## ERG11 – Lanosterol 14-alpha demethylase CYP51 in Saccharomyces cerevisiae

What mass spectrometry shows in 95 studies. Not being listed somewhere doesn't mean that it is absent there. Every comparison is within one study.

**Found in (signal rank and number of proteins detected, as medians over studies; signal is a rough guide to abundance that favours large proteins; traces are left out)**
cultured cells: rank 570 of 3100 (78 studies, middle half 350 to 820)
meiotic cells: rank 1400 of 2600 (1 study)

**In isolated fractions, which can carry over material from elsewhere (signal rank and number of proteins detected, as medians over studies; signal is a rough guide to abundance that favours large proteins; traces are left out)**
cultured cells, 6,000 g pellet: rank 42 of 4000 (1 study)
cultured cells, vacuolar membrane: rank 34 of 2600 (1 study)
cultured cells, ER membranes, Rtn1 immunoisolation: rank 37 of 1600 (1 study)
cultured cells, 3,000 g pellet: rank 120 of 3900 (1 study)
cultured cells, 1,000 g pellet: rank 130 of 3900 (1 study)
cultured cells, 12,000 g pellet: rank 130 of 3600 (1 study)
cultured cells, insoluble fraction: rank 160 of 3000 (2 studies, 150 to 160)
cultured cells, carbonate-washed membranes: rank 200 of 2900 (1 study)
cultured cells, ER membranes, Elo3 immunoisolation: rank 200 of 2100 (1 study)
cultured cells, nucleus: rank 280 of 3400 (2 studies, 180 to 370)
cultured cells, 24,000 g pellet: rank 310 of 3400 (1 study)
cultured cells, mitochondria: rank 350 of 2900 (4 studies, 72 to 690)
cultured cells, ribosomes: rank 320 of 1900 (1 study)
cultured cells, soluble fraction: rank 350 of 1800 (1 study)
cultured cells, crude membranes: rank 650 of 3500 (1 study)
cultured cells, chromatin: rank 760 of 4300 (2 studies, 550 to 960)

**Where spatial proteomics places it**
endoplasmic reticulum: yeast cells

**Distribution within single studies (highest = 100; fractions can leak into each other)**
fractions of cultured cells: ER membranes, Rtn1 immunoisolation 100, carbonate-washed membranes 17, crude membranes 6, whole 2
fractions of cultured cells: 6,000 g pellet 100, 3,000 g pellet 78, 1,000 g pellet 76, 12,000 g pellet 47, down to 78,000 g pellet 1

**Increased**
12 °C vs 30 °C — Saccharomyces cerevisiae bioethanol strain Ethanol Red grown in anaerobic glucose-limited chemostats — 5.2x (n=3)
Zeocin vs untreated, in wild-type cells — chromatin fraction of alpha-factor G1-arrested Saccharomyces cerevisiae cells — 1.4x (n=3)
2 h recovery vs YPE growth, wild type — Saccharomyces cerevisiae cells — 2.2x (n=3)
antimycin A vs no antimycin A, 20 h glucose starvation — haploid Saccharomyces cerevisiae cells grown in SCD medium — 1.8x (n=4)

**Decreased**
tunicamycin (4 h) vs untreated — wild-type Saccharomyces cerevisiae cells grown in SCD medium — 2.3x (n=4)
NatA knockout vs wild type, both grown on glycerol — BY4741 yeast cells — 1.9x (n=3)
two-compartment scale-down system with glucose gradients vs single well-mixed chemostat — glucose-limited chemostat cultures of Saccharomyces cerevisiae CEN.PK113-7D — 1.8x (n=18)
ups1Δ vs wild type — Saccharomyces cerevisiae cells grown in synthetic complete glucose medium — 1.6x (n=4)
desiccated and rehydrated soluble fraction vs total lysate — clarified lysate of Saccharomyces cerevisiae BY4742 cells from log-phase culture — 8x (n=3)
ethanol vs glucose as carbon source, wild type — Saccharomyces cerevisiae cells — 2.6x (n=4)
glucose starvation in SC medium for 20 h vs exponential growth in glucose medium — haploid Saccharomyces cerevisiae cells grown in SCD medium — 1.8x (n=4)

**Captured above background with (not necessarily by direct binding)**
His-Hsc82 pull-down vs untagged strain pull-down — cobalt-affinity pull-downs from UV-irradiated Saccharomyces cerevisiae W303 cells — 2.5x (n=3)
ALFA-tagged Lcb1 pull-down vs untagged control pull-down — anti-ALFA pull-downs from Saccharomyces cerevisiae cells — 3.8x (n=3)
ALFA-tagged Lcb1 lacking transmembrane helix 1 pull-down vs untagged control pull-down — anti-ALFA pull-downs from Saccharomyces cerevisiae cells — 3.2x (n=3)
Pex3-TurboID pull-down vs control without TurboID, both with 100 µM biotin for 3 h — streptavidin pull-downs from Saccharomyces cerevisiae cells overexpressing Pex3 under the TEF1 promoter, grown in YPAD with biotin — 6.5x (n=3)

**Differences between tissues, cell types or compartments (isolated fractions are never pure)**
Elo3-isolated ER membranes vs whole cell lysate — Saccharomyces cerevisiae cells expressing Elo3 bait grown in SCD complete medium — 16x higher (n=3)
Rtn1-isolated ER membranes vs whole cell lysate — Saccharomyces cerevisiae cells expressing Rtn1 bait grown in SCD complete medium — 14x higher (n=3)

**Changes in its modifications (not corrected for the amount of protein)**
S262 phosphorylation (P10614): rapamycin for 1 h vs untreated, in npr1 deletion cells — Saccharomyces cerevisiae cells grown in synthetic dextrose complete medium — 1.5x lower (n=3)